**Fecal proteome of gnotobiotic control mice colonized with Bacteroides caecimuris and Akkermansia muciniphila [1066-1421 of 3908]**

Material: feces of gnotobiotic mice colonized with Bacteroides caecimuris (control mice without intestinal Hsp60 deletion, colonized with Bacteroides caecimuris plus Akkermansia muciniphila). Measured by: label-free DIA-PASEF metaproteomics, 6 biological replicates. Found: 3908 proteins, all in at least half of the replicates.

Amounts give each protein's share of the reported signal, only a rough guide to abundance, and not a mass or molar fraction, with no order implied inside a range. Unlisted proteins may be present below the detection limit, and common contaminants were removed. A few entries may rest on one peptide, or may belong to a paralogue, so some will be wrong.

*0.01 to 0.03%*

| gene | name | matched species |
| --- | --- | --- |
| A4V03_00005 | Dehydrogenase | Bacteroides caecimuris |
| A4V03_00260 | Alpha-L-fucosidase | Bacteroides caecimuris |
| A4V03_00535 | Transcriptional regulator | Bacteroides caecimuris |
| A4V03_00670 | PASTA domain-containing protein | Bacteroides caecimuris |
| A4V03_00730 | OmpH family outer membrane protein | Bacteroides caecimuris |
| A4V03_00955 | Uncharacterized protein | Bacteroides caecimuris |
| A4V03_00965 | Alpha-1,6-mannanase | Bacteroides caecimuris |
| A4V03_01105 | Methylenetetrahydrofolate reductase | Bacteroides caecimuris |
| A4V03_01295 | Thioredoxin domain-containing protein | Bacteroides caecimuris |
| A4V03_01435 | Serine protease | Bacteroides caecimuris |
| A4V03_01505 | Alkaline protease | Bacteroides caecimuris |
| A4V03_01540 | Chromosome partitioning protein ParA | Bacteroides caecimuris |
| A4V03_01555 | Biopolymer transporter ExbB | Bacteroides caecimuris |
| A4V03_01640 | prephenate dehydratase | Bacteroides caecimuris |
| A4V03_01895 | GTP pyrophosphokinase | Bacteroides caecimuris |
| A4V03_02165 | RagB/SusD family nutrient uptake outer membrane protein | Bacteroides caecimuris |
| A4V03_02230 | cysteine-S-conjugate beta-lyase | Bacteroides caecimuris |
| A4V03_02285 | beta-galactosidase | Bacteroides caecimuris |
| A4V03_02305 | Fimbrillin family protein | Bacteroides caecimuris |
| A4V03_02315 | SusC/RagA family TonB-linked outer membrane protein | Bacteroides caecimuris |
| A4V03_02325 | SusC/RagA family TonB-linked outer membrane protein | Bacteroides caecimuris |
| A4V03_02485 | Glycoside hydrolase | Bacteroides caecimuris |
| A4V03_02630 | Flotillin | Bacteroides caecimuris |
| A4V03_02660 | beta-galactosidase | Bacteroides caecimuris |
| A4V03_02815 | Thioredoxin domain-containing protein | Bacteroides caecimuris |
| A4V03_02820 | Peptidase S9 prolyl oligopeptidase catalytic domain-containing protein | Bacteroides caecimuris |
| A4V03_02875 | Glutamate synthase (NADPH), homotetrameric | Bacteroides caecimuris |
| A4V03_02980 | DNA translocase FtsK | Bacteroides caecimuris |
| A4V03_03180 | DUF4837 domain-containing protein | Bacteroides caecimuris |
| A4V03_03195 | Lipopolysaccharide-assembly | Bacteroides caecimuris |
| A4V03_03845 | TetR family transcriptional regulator | Bacteroides caecimuris |
| A4V03_03880 | Phosphotransferase | Bacteroides caecimuris |
| A4V03_03885 | Uncharacterized protein | Bacteroides caecimuris |
| A4V03_04345 | Alpha-glucosidase | Bacteroides caecimuris |
| A4V03_04390 | DNA-binding protein | Bacteroides caecimuris |
| A4V03_04415 | Uncharacterized protein | Bacteroides caecimuris |
| A4V03_04440 | AAA family ATPase | Bacteroides caecimuris |
| A4V03_04495 | Uncharacterized protein | Bacteroides caecimuris |
| A4V03_04765 | Potassium transporter | Bacteroides caecimuris |
| A4V03_05105 | Radical SAM protein | Bacteroides caecimuris |
| A4V03_05800 | Methionine synthase | Bacteroides caecimuris |
| A4V03_06400 | Efflux transporter outer membrane subunit | Bacteroides caecimuris |
| A4V03_06460 | Porin | Bacteroides caecimuris |
| A4V03_06465 | 2-oxoglutarate ferredoxin oxidoreductase subunit gamma | Bacteroides caecimuris |
| A4V03_06725 | Indolepyruvate oxidoreductase subunit IorA | Bacteroides caecimuris |
| A4V03_06760 | FAD-dependent oxidoreductase | Bacteroides caecimuris |
| A4V03_06770 | MFS transporter | Bacteroides caecimuris |
| A4V03_06785 | RagB/SusD family nutrient uptake outer membrane protein | Bacteroides caecimuris |
| A4V03_06830 | S-layer protein | Bacteroides caecimuris |
| A4V03_07000 | Uncharacterized protein | Bacteroides caecimuris |
| A4V03_07235 | Uncharacterized protein | Bacteroides caecimuris |
| A4V03_08225 | Aldo/keto reductase | Bacteroides caecimuris |
| A4V03_08550 | Ferredoxin | Bacteroides caecimuris |
| A4V03_08990 | AAA family ATPase | Bacteroides caecimuris |
| A4V03_09585 | 23S rRNA (Uracil-5-)-methyltransferase RumA | Bacteroides caecimuris |
| A4V03_09870 | DUF3868 domain-containing protein | Bacteroides caecimuris |
| A4V03_10070 | Outer membrane protein beta-barrel domain-containing protein | Bacteroides caecimuris |
| A4V03_10130 | mannose-1-phosphate guanylyltransferase | Bacteroides caecimuris |
| A4V03_10220 | Anthranilate synthase component 1 | Bacteroides caecimuris |
| A4V03_10250 | asparaginase | Bacteroides caecimuris |
| A4V03_10810 | RNA polymerase sigma factor RpoD/SigA | Bacteroides caecimuris |
| A4V03_11185 | Manganese catalase | Bacteroides caecimuris |
| A4V03_11765 | Protein-disulfide isomerase | Bacteroides caecimuris |
| A4V03_11900 | 2-C-methyl-D-erythritol 4-phosphate cytidylyltransferase | Bacteroides caecimuris |
| A4V03_12060 | Ferredoxin | Bacteroides caecimuris |
| A4V03_12550 | Glycosyl hydrolase-like 10 domain-containing protein | Bacteroides caecimuris |
| A4V03_12570 | Carbon starvation protein A | Bacteroides caecimuris |
| A4V03_12715 | Molecular chaperone DnaJ | Bacteroides caecimuris |
| A4V03_12880 | 2-isopropylmalate synthase | Bacteroides caecimuris |
| A4V03_13030 | Rpn family recombination-promoting nuclease/putative transposase | Bacteroides caecimuris |
| A4V03_13100 | Anaerobic ribonucleoside-triphosphate reductase | Bacteroides caecimuris |
| A4V03_13150 | Outer membrane protein beta-barrel domain-containing protein | Bacteroides caecimuris |
| A4V03_13240 | Peptidase M24 | Bacteroides caecimuris |
| A4V03_13250 | Lipoprotein | Bacteroides caecimuris |
| A4V03_13330 | Transporter | Bacteroides caecimuris |
| A4V03_13695 | Uncharacterized protein | Bacteroides caecimuris |
| A4V03_14245 | Efflux transporter periplasmic adaptor subunit | Bacteroides caecimuris |
| A4V03_14495 | Cupin | Bacteroides caecimuris |
| A4V03_15445 | Protease | Bacteroides caecimuris |
| A4V03_15455 | DUF4458 domain-containing protein | Bacteroides caecimuris |
| A4V03_15490 | DUF4136 domain-containing protein | Bacteroides caecimuris |
| A4V03_15560 | DUF4476 domain-containing protein | Bacteroides caecimuris |
| A4V03_15665 | RNA polymerase sigma-54 factor | Bacteroides caecimuris |
| A4V03_15680 | AAA family ATPase | Bacteroides caecimuris |
| A4V03_16885 | Transcriptional regulator | Bacteroides caecimuris |
| A4V03_17595 | Oxidoreductase | Bacteroides caecimuris |
| A4V03_18085 | 2-dehydropantoate 2-reductase | Bacteroides caecimuris |
| A4V03_18170 | Flagellar motor protein MotB | Bacteroides caecimuris |
| A4V03_18315 | L-aspartate oxidase | Bacteroides caecimuris |
| A4V03_18740 | Glycoside hydrolase family 125 protein | Bacteroides caecimuris |
| A4V03_18750 | Glycosyl hydrolase family 76 | Bacteroides caecimuris |
| A4V03_18905 | DUF4348 domain-containing protein | Bacteroides caecimuris |
| A4V03_18935 | SusC/RagA family TonB-linked outer membrane protein | Bacteroides caecimuris |
| A4V03_18945 | histidine kinase | Bacteroides caecimuris |
| A4V03_19115 | Glucuronyl hydrolase | Bacteroides caecimuris |
| A4V03_19245 | Aspartate aminotransferase | Bacteroides caecimuris |
| A4V03_19335 | Antibiotic ABC transporter ATP-binding protein | Bacteroides caecimuris |
| A4V03_19475 | Rpn family recombination-promoting nuclease/putative transposase | Bacteroides caecimuris |
| A4V03_19650 | GNAT family N-acetyltransferase | Bacteroides caecimuris |
| A4V03_19815 | Glycosyl hydrolase family 43 | Bacteroides caecimuris |
| Adh5 | Alcohol dehydrogenase class-3 | Mus musculus |
| Aldh2 | Aldehyde dehydrogenase, mitochondrial | Mus musculus |
| Aldoa | Fructose-bisphosphate aldolase A | Mus musculus |
| Amuc_0165 | Twitching motility protein | Akkermansia muciniphila |
| Amuc_0200 | Methylmalonyl-CoA epimerase | Akkermansia muciniphila |
| Amuc_0204 | Sodium ion-translocating decarboxylase, beta subunit | Akkermansia muciniphila |
| Amuc_0260 | Redoxin domain protein | Akkermansia muciniphila |
| Amuc_0290 | Glycoside hydrolase family 2 sugar binding | Akkermansia muciniphila |
| Amuc_0355 | Secreted protein | Akkermansia muciniphila |
| Amuc_0513 | Uncharacterized protein | Akkermansia muciniphila |
| Amuc_0537 | Peptidase M42 family protein | Akkermansia muciniphila |
| Amuc_0548 | MotA/TolQ/ExbB proton channel | Akkermansia muciniphila |
| Amuc_1074 | Sulfatase | Akkermansia muciniphila |
| Amuc_1213 | Uncharacterized protein | Akkermansia muciniphila |
| Amuc_1269 | Thioredoxin reductase | Akkermansia muciniphila |
| Amuc_1282 | Peptidyl-prolyl cis-trans isomerase | Akkermansia muciniphila |
| Amuc_1283 | Outer membrane autotransporter barrel domain protein | Akkermansia muciniphila |
| Amuc_1317 | Polymer-forming cytoskeletal protein | Akkermansia muciniphila |
| Amuc_1584 | Type II secretion system protein | Akkermansia muciniphila |
| Amuc_1656 | Uncharacterized protein | Akkermansia muciniphila |
| Amuc_1723 | Outer membrane autotransporter barrel domain protein | Akkermansia muciniphila |
| Amuc_1759 | Peptidase M20 | Akkermansia muciniphila |
| Amuc_1896 | Histone family protein DNA-binding protein | Akkermansia muciniphila |
| Amuc_2043 | RND efflux system, outer membrane lipoprotein, NodT family | Akkermansia muciniphila |
| Amuc_2077 | Polysaccharide export protein | Akkermansia muciniphila |
| Ankle2 | Ankyrin repeat and LEM domain-containing protein 2 | Mus musculus |
| Anxa5 | Annexin A5 | Mus musculus |
| Apeh | Acylamino-acid-releasing enzyme | Mus musculus |
| Arf4/Arf5 | ADP-ribosylation factor 4 | Mus musculus |
| argG | Argininosuccinate synthase | Akkermansia muciniphila |
| aroC | Chorismate synthase | Bacteroides caecimuris |
| Arsb | Arylsulfatase B | Mus musculus |
| Ca4 | Carbonic anhydrase 4 | Mus musculus |
| Cabyr | Calcium-binding tyrosine phosphorylation-regulated protein | Mus musculus |
| clpB | Chaperone protein ClpB | Bacteroides caecimuris |
| Cpa2 | Carboxypeptidase A2 | Mus musculus |
| Ctsb | Cathepsin B | Mus musculus |
| cysD | Sulfate adenylyltransferase subunit 2 | Bacteroides caecimuris |
| Dsp | Desmoplakin | Mus musculus |
| dut | Deoxyuridine 5'-triphosphate nucleotidohydrolase | Bacteroides caecimuris |
| Ethe1 | Persulfide dioxygenase ETHE1, mitochondrial | Mus musculus |
| ettA | Energy-dependent translational throttle protein EttA | Bacteroides caecimuris |
| Ezr | Ezrin | Mus musculus |
| fabH | Beta-ketoacyl-[acyl-carrier-protein] synthase III | Akkermansia muciniphila |
| Fahd1 | Oxaloacetate tautomerase FAHD1, mitochondrial | Mus musculus |
| fcl | GDP-L-fucose synthase | Bacteroides caecimuris |
| Fen1 | Flap endonuclease 1 | Mus musculus |
| Ferd3l | Fer3-like protein | Mus musculus |
| fhs | Formate--tetrahydrofolate ligase | Bacteroides caecimuris |
| fkp | Bifunctional fucokinase/L-fucose-1-P-guanylyltransferase | Bacteroides caecimuris |
| frr | Ribosome-recycling factor | Bacteroides caecimuris |
| frr | Ribosome-recycling factor | Akkermansia muciniphila |
| ftsZ | Cell division protein FtsZ | Bacteroides caecimuris |
| fusA | Elongation factor G | Akkermansia muciniphila |
| Gapdh | Glyceraldehyde-3-phosphate dehydrogenase | Mus musculus |
| gatB | Aspartyl/glutamyl-tRNA(Asn/Gln) amidotransferase subunit B | Akkermansia muciniphila |
| Ggh | Gamma-glutamyl hydrolase | Mus musculus |
| glmS | Glutamine--fructose-6-phosphate aminotransferase [isomerizing] | Bacteroides caecimuris |
| guaB | Inosine-5'-monophosphate dehydrogenase | Akkermansia muciniphila |
| Gys2 | Glycogen [starch] synthase, liver | Mus musculus |
| H2bc14/H2bc1/H2bc9/… | Histone H2B type 1-M | Mus musculus |
| Hadh | Hydroxyacyl-coenzyme A dehydrogenase, mitochondrial | Mus musculus |
| Hagh | Hydroxyacylglutathione hydrolase, mitochondrial | Mus musculus |
| hisH | Imidazole glycerol phosphate synthase subunit HisH | Bacteroides caecimuris |
| htpG | Chaperone protein HtpG | Akkermansia muciniphila |
| ilvC | Ketol-acid reductoisomerase (NADP(+)) | Akkermansia muciniphila |
| ispG | 4-hydroxy-3-methylbut-2-en-1-yl diphosphate synthase (flavodoxin) | Bacteroides caecimuris |
| lgt | Phosphatidylglycerol--prolipoprotein diacylglyceryl transferase | Bacteroides caecimuris |
| lpxA | Acyl-ACP--UDP-N-acetylglucosamine O-acyltransferase | Bacteroides caecimuris |
| Med17 | Mediator of RNA polymerase II transcription subunit 17 | Mus musculus |
| Mns1 | Meiosis-specific nuclear structural protein 1 | Mus musculus |
| mreB | Cell shape-determining protein MreB | Bacteroides caecimuris |
| Mup4 | Major urinary protein 4 | Mus musculus |
| murE | UDP-N-acetylmuramoyl-L-alanyl-D-glutamate--2,6-diaminopimelate ligase | Bacteroides caecimuris |
| nadA | Quinolinate synthase | Bacteroides caecimuris |
| Nherf1 | Na(+)/H(+) exchange regulatory cofactor NHE-RF1 | Mus musculus |
| Notch2 | Neurogenic locus notch homolog protein 2 | Mus musculus |
| nusB | Transcription antitermination factor NusB | Bacteroides caecimuris |
| P01675 | Ig kappa chain V-VI region XRPC 44 | Mus musculus |
| P01746 | Ig heavy chain V region 93G7 | Mus musculus |
| pdxA | 4-hydroxythreonine-4-phosphate dehydrogenase PdxA | Bacteroides caecimuris |
| Phex | Phosphate-regulating neutral endopeptidase PHEX | Mus musculus |
| Plbd1 | Phospholipase B-like 1 | Mus musculus |
| Pld1 | Phospholipase D1 | Mus musculus |
| Plpp2 | Phospholipid phosphatase 2 | Mus musculus |
| Pnliprp1 | Inactive pancreatic lipase-related protein 1 | Mus musculus |
| Prdx1 | Peroxiredoxin-1 | Mus musculus |
| Prdx6 | Peroxiredoxin-6 | Mus musculus |
| prfC | Peptide chain release factor 3 | Bacteroides caecimuris |
| Prkca | Protein kinase C alpha type | Mus musculus |
| Psma4 | Proteasome subunit alpha type-4 | Mus musculus |
| Ptprh | Receptor-type tyrosine-protein phosphatase H | Mus musculus |
| purA | Adenylosuccinate synthetase | Akkermansia muciniphila |
| purC | Phosphoribosylaminoimidazole-succinocarboxamide synthase | Akkermansia muciniphila |
| pyrB | Aspartate carbamoyltransferase | Bacteroides caecimuris |
| pyrI | Aspartate carbamoyltransferase regulatory chain | Bacteroides caecimuris |
| queA | S-adenosylmethionine:tRNA ribosyltransferase-isomerase | Bacteroides caecimuris |
| Ran | GTP-binding nuclear protein Ran | Mus musculus |
| rplI | Large ribosomal subunit protein bL9 | Akkermansia muciniphila |
| rplK | Large ribosomal subunit protein uL11 | Akkermansia muciniphila |
| rplO | Large ribosomal subunit protein uL15 | Akkermansia muciniphila |
| rplQ | Large ribosomal subunit protein bL17 | Akkermansia muciniphila |
| rplU | Large ribosomal subunit protein bL21 | Akkermansia muciniphila |
| rplW | Large ribosomal subunit protein uL23 | Akkermansia muciniphila |
| rplX | Large ribosomal subunit protein uL24 | Akkermansia muciniphila |
| rpmB | Large ribosomal subunit protein bL28 | Akkermansia muciniphila |
| rpmD | Large ribosomal subunit protein uL30 | Bacteroides caecimuris |
| rpoB | DNA-directed RNA polymerase subunit beta | Akkermansia muciniphila |
| rpsK | Small ribosomal subunit protein uS11 | Bacteroides caecimuris |
| Serpina1e | Alpha-1-antitrypsin 1-5 | Mus musculus |
| Serpina3n | Serine protease inhibitor A3N | Mus musculus |
| Serpinf2 | Alpha-2-antiplasmin | Mus musculus |
| Sigmar1 | Sigma non-opioid intracellular receptor 1 | Mus musculus |
| Slc25a3 | Solute carrier family 25 member 3 | Mus musculus |
| Slc25a5 | ADP/ATP translocase 2 | Mus musculus |
| Slc6a14 | Sodium- and chloride-dependent neutral and basic amino acid transporter B(0+) | Mus musculus |
| Sod2 | Superoxide dismutase [Mn], mitochondrial | Mus musculus |
| Spp1 | Osteopontin | Mus musculus |
| St14 | Suppressor of tumorigenicity 14 protein homolog | Mus musculus |
| Stom | Stomatin | Mus musculus |
| surE | 5'-nucleotidase SurE | Bacteroides caecimuris |
| thyA | Thymidylate synthase | Bacteroides caecimuris |
| tig | Trigger factor | Akkermansia muciniphila |
| tpiA | Triosephosphate isomerase | Akkermansia muciniphila |
| tpx | Thiol peroxidase | Bacteroides caecimuris |
| trxA | Thioredoxin | Bacteroides caecimuris |
| typA | Large ribosomal subunit assembly factor BipA | Bacteroides caecimuris |
| udk | Uridine kinase | Bacteroides caecimuris |
| uxuA | Mannonate dehydratase | Bacteroides caecimuris |
| Vdac1 | Non-selective voltage-gated ion channel VDAC1 | Mus musculus |
| Vil1 | Villin-1 | Mus musculus |

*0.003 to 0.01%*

| symbol | name | matched species |
| --- | --- | --- |
| A4V03_00255 | histidine kinase | Bacteroides caecimuris |
| A4V03_00300 | Glycosyl transferase | Bacteroides caecimuris |
| A4V03_00490 | Uncharacterized protein | Bacteroides caecimuris |
| A4V03_00525 | Phosphate acetyltransferase | Bacteroides caecimuris |
| A4V03_00905 | Glycosidase | Bacteroides caecimuris |
| A4V03_01025 | RagB/SusD family nutrient uptake outer membrane protein | Bacteroides caecimuris |
| A4V03_01310 | Peptidase M16 | Bacteroides caecimuris |
| A4V03_01625 | Prephenate dehydratase | Bacteroides caecimuris |
| A4V03_01795 | 3-dehydroquinate synthase | Bacteroides caecimuris |
| A4V03_02330 | RagB/SusD family nutrient uptake outer membrane protein | Bacteroides caecimuris |
| A4V03_02490 | DUF4861 domain-containing protein | Bacteroides caecimuris |
| A4V03_02740 | SH3 domain-containing protein | Bacteroides caecimuris |
| A4V03_02755 | Hsp70 family protein | Bacteroides caecimuris |
| A4V03_02760 | Nucleotide exchange factor GrpE | Bacteroides caecimuris |
| A4V03_02800 | TonB-dependent receptor plug domain-containing protein | Bacteroides caecimuris |
| A4V03_02915 | 3-deoxy-8-phosphooctulonate synthase | Bacteroides caecimuris |
| A4V03_04860 | Endonuclease GajA/Old nuclease/RecF-like AAA domain-containing protein | Bacteroides caecimuris |
| A4V03_06080 | NTPase | Bacteroides caecimuris |
| A4V03_06430 | Vitellogenin II | Bacteroides caecimuris |
| A4V03_06790 | Uncharacterized protein | Bacteroides caecimuris |
| A4V03_07255 | NAD(P)H nitroreductase | Bacteroides caecimuris |
| A4V03_08320 | Integration host factor | Bacteroides caecimuris |
| A4V03_08330 | DUF58 domain-containing protein | Bacteroides caecimuris |
| A4V03_08475 | AMP nucleosidase | Bacteroides caecimuris |
| A4V03_10095 | Phenylacetate-coenzyme A ligase | Bacteroides caecimuris |
| A4V03_11220 | NADPH-dependent FMN reductase | Bacteroides caecimuris |
| A4V03_11360 | SusC/RagA family TonB-linked outer membrane protein | Bacteroides caecimuris |
| A4V03_11460 | Cell surface protein | Bacteroides caecimuris |
| A4V03_13090 | Zinc metalloprotease | Bacteroides caecimuris |
| A4V03_13400 | Uncharacterized protein | Bacteroides caecimuris |
| A4V03_13670 | Cytidylate kinase | Bacteroides caecimuris |
| A4V03_13740 | Glycerol-3-phosphate dehydrogenase | Bacteroides caecimuris |
| A4V03_13755 | Uncharacterized protein | Bacteroides caecimuris |
| A4V03_13835 | 4-alpha-glucanotransferase | Bacteroides caecimuris |
| A4V03_13865 | Long-chain fatty acid--CoA ligase | Bacteroides caecimuris |
| A4V03_14930 | Glycoside hydrolase family 97 protein | Bacteroides caecimuris |
| A4V03_15125 | Uncharacterized protein | Bacteroides caecimuris |
| A4V03_15870 | General stress protein | Bacteroides caecimuris |
| A4V03_16095 | Fimbrillin family protein | Bacteroides caecimuris |
| A4V03_17480 | Tat (Twin-arginine translocation) pathway signal sequence | Bacteroides caecimuris |
| A4V03_17715 | Cof-type HAD-IIB family hydrolase | Bacteroides caecimuris |
| A4V03_17795 | RagB/SusD family nutrient uptake outer membrane protein | Bacteroides caecimuris |
| A4V03_17860 | Collagenase | Bacteroides caecimuris |
| A4V03_18125 | DUF5117 domain-containing protein | Bacteroides caecimuris |
| A4V03_18310 | Glycosidase | Bacteroides caecimuris |
| A4V03_18465 | Uroporphyrinogen-III synthase | Bacteroides caecimuris |
| A4V03_18795 | Iron dicitrate transport regulator FecR | Bacteroides caecimuris |
| A4V03_19270 | Glycosyltransferase | Bacteroides caecimuris |
| A4V03_19390 | Transmembrane protein | Bacteroides caecimuris |
| A4V03_19420 | Fe-S cluster assembly ATPase SufC | Bacteroides caecimuris |
| A4V03_19780 | SusC/RagA family TonB-linked outer membrane protein | Bacteroides caecimuris |
| A4V03_19985 | Redoxin | Bacteroides caecimuris |
| A4V03_20065 | AAA family ATPase | Bacteroides caecimuris |
| Actn3 | Alpha-actinin-3 | Mus musculus |
| ahcY | Adenosylhomocysteinase | Akkermansia muciniphila |
| Amuc_0362 | Uncharacterized protein | Akkermansia muciniphila |
| Amuc_0392 | alpha-L-fucosidase | Akkermansia muciniphila |
| Amuc_0405 | Outer membrane chaperone Skp (OmpH) | Akkermansia muciniphila |
| Amuc_0597 | Flavin reductase like domain-containing protein | Akkermansia muciniphila |
| Amuc_0669 | 2-alkenal reductase | Akkermansia muciniphila |
| Amuc_0809 | Acetolactate synthase small subunit | Akkermansia muciniphila |
| Amuc_0816 | Beta sliding clamp | Akkermansia muciniphila |
| Amuc_0865 | Rubrerythrin | Akkermansia muciniphila |
| Amuc_0886 | Transketolase central region | Akkermansia muciniphila |
| Amuc_0895 | Putative beta-lactamase-inhibitor-like PepSY-like domain-containing protein | Akkermansia muciniphila |
| Amuc_1125 | UDP-glucose 4-epimerase | Akkermansia muciniphila |
| Amuc_1264 | Polyprenyl synthetase | Akkermansia muciniphila |
| Amuc_1411 | Uncharacterized protein | Akkermansia muciniphila |
| Amuc_1430 | 50S ribosomal protein L31 | Akkermansia muciniphila |
| Amuc_1611 | Ferredoxin | Akkermansia muciniphila |
| Amuc_1613 | NADH dehydrogenase (Ubiquinone) 24 kDa subunit | Akkermansia muciniphila |
| Amuc_1815 | beta-N-acetylhexosaminidase | Akkermansia muciniphila |
| Amuc_1835 | exo-alpha-sialidase | Akkermansia muciniphila |
| Amuc_2034 | Methylmalonyl-CoA carboxytransferase | Akkermansia muciniphila |
| Amuc_2165 | Ice-binding protein C-terminal domain-containing protein | Akkermansia muciniphila |
| Anxa3 | Annexin A3 | Mus musculus |
| Arf3/Arf1 | ADP-ribosylation factor 3 | Mus musculus |
| Arhgdia | Rho GDP-dissociation inhibitor 1 | Mus musculus |
| atpA | ATP synthase subunit alpha | Akkermansia muciniphila |
| Cap1 | Adenylyl cyclase-associated protein 1 | Mus musculus |
| Cda | Cytidine deaminase | Mus musculus |
| clpB | Chaperone protein ClpB | Akkermansia muciniphila |
| clpP | ATP-dependent Clp protease proteolytic subunit | Akkermansia muciniphila |
| Cpped1 | Serine/threonine-protein phosphatase CPPED1 | Mus musculus |
| Cpq | Carboxypeptidase Q | Mus musculus |
| cysK | Cysteine synthase | Bacteroides caecimuris |
| efp | Elongation factor P | Akkermansia muciniphila |
| fabD | Malonyl CoA-acyl carrier protein transacylase | Bacteroides caecimuris |
| Fabp2 | Fatty acid-binding protein, intestinal | Mus musculus |
| Galns | N-acetylgalactosamine-6-sulfatase | Mus musculus |
| Glipr1l1 | GLIPR1-like protein 1 | Mus musculus |
| glyA | Serine hydroxymethyltransferase | Akkermansia muciniphila |
| Gna11/Gnaq | Guanine nucleotide-binding protein subunit alpha-11 | Mus musculus |
| Got1 | Aspartate aminotransferase, cytoplasmic | Mus musculus |
| Gpd2 | Glycerol-3-phosphate dehydrogenase, mitochondrial | Mus musculus |
| hflX | GTPase HflX | Bacteroides caecimuris |
| Hspa5/Hspa8/Hspa1a | Endoplasmic reticulum chaperone BiP | Mus musculus |
| leuD | 3-isopropylmalate dehydratase small subunit | Bacteroides caecimuris |
| Lmntd1 | Lamin tail domain-containing protein 1 | Mus musculus |
| lptB | ABC transporter ATP-binding protein | Bacteroides caecimuris |
| Mapk11 | Mitogen-activated protein kinase 11 | Mus musculus |
| Mdh2 | Malate dehydrogenase, mitochondrial | Mus musculus |
| Mgst3 | Glutathione S-transferase 3, mitochondrial | Mus musculus |
| Muc6 | Mucin-6 | Mus musculus |
| nadE | Glutamine-dependent NAD(+) synthetase | Bacteroides caecimuris |
| Npepl1 | Probable aminopeptidase NPEPL1 | Mus musculus |
| Nptn | Neuroplastin | Mus musculus |
| obg | GTPase Obg | Bacteroides caecimuris |
| P01636 | Ig kappa chain V-V region MOPC 149 | Mus musculus |
| panB | 3-methyl-2-oxobutanoate hydroxymethyltransferase | Bacteroides caecimuris |
| Pebp1 | Phosphatidylethanolamine-binding protein 1 | Mus musculus |
| pnp | Polyribonucleotide nucleotidyltransferase | Akkermansia muciniphila |
| Psma1 | Proteasome subunit alpha type-1 | Mus musculus |
| Psma7 | Proteasome subunit alpha type-7 | Mus musculus |
| rnfG | Ion-translocating oxidoreductase complex subunit G | Bacteroides caecimuris |
| rpmI | Large ribosomal subunit protein bL35 | Bacteroides caecimuris |
| rpsO | Small ribosomal subunit protein uS15 | Bacteroides caecimuris |
| rpsO | Small ribosomal subunit protein uS15 | Akkermansia muciniphila |
| rpsP | Small ribosomal subunit protein bS16 | Akkermansia muciniphila |
| Sec61a1/Sec61a2 | Protein transport protein Sec61 subunit alpha isoform 1 | Mus musculus |
| Serpini2 | Serpin I2 | Mus musculus |
| Sord | Sorbitol dehydrogenase | Mus musculus |
| Spty2d1 | Protein SPT2 homolog | Mus musculus |
| tsf | Elongation factor Ts | Akkermansia muciniphila |
| Txnrd1 | Thioredoxin reductase 1, cytoplasmic | Mus musculus |